**Cupriavidus necator ldh (L-lactate dehydrogenase)**

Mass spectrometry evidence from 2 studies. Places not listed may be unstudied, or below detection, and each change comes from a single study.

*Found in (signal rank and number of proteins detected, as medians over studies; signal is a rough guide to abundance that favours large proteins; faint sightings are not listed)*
* cultured cells — rank 1300 of 3100 (2 studies, 560 to 2100)

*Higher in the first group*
* dilution rate 0.25 per h vs 0.05 per h, both fructose-limited [Cupriavidus necator H16 cells from substrate-limited chemostats]: 3.2-fold (n=4)

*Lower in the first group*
* 5% CO2 vs 0.05% CO2 [Cupriavidus necator H16 strain 2071 autotrophic cultures]: 3.4-fold (n=3)